# SAUSA300_1759 – DUF4888 domain-containing protein, Staphylococcus aureus

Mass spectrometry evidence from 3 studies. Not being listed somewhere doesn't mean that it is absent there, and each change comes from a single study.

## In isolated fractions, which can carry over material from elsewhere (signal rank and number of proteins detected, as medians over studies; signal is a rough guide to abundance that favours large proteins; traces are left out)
  cultured cells, culture medium | rank 94 of 950 (2 studies, 50 to 140)

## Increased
  xdrA mutant vs wild type, stationary phase (15 h) [secreted proteins (TCA-precipitated culture supernatant) of Staphylococcus aureus USA300 LAC grown in TSB for 15 h]: 2.7-fold (n=3)
  16 h vs 3 h of growth [cells of Staphylococcus aureus USA300 LAC grown in TSB]: quantified only in 16 h (n=4)
  6 h vs 3 h of growth [secreted proteins from Staphylococcus aureus USA300 LAC cultures grown in TSB]: 6.9-fold (n=4)
  16 h vs 3 h of growth [secreted proteins from Staphylococcus aureus USA300 LAC cultures grown in TSB]: 6.2-fold (n=4)

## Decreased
  xdrA mutant vs wild type, mid-exponential phase (5 h) [secreted proteins (TCA-precipitated culture supernatant) of Staphylococcus aureus USA300 LAC grown in TSB for 5 h]: 3.6-fold (n=3)
  500 µM 2,2-dipyridyl (6 h) vs untreated [Staphylococcus aureus USA300 LAC wild-type cells grown in TSB]: quantified only in untreated (n=3)